Title: Oryza sativa Os08g0478200 ATP synthase subunit d, mitochondrial [Q7XXS0]

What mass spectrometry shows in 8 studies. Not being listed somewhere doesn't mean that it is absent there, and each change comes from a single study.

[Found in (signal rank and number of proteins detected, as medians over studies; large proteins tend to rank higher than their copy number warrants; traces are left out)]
- shoot (Oryza sativa with Rhizoctonia solani)	rank 240 of 4300 (1 study)
- cultured cells	rank 180 of 1900 (1 study)
- seedling	rank 310 of 4200 (1 study)
- shoot	rank 320 of 4300 (1 study)
- leaf	rank 1100 of 6800 (4 studies, 370 to 4900)
- seed	rank 2400 of 6000 (1 study)

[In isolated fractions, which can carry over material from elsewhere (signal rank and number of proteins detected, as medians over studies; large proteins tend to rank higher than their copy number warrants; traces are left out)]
- shoot, extracellular vesicles (Oryza sativa with Rhizoctonia solani)	rank 140 of 3300 (1 study)
- shoot, extracellular vesicles	rank 200 of 3900 (1 study)

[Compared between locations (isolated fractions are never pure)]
- seed vs leaf, in Oryza sativa: 4.1× higher (n=3)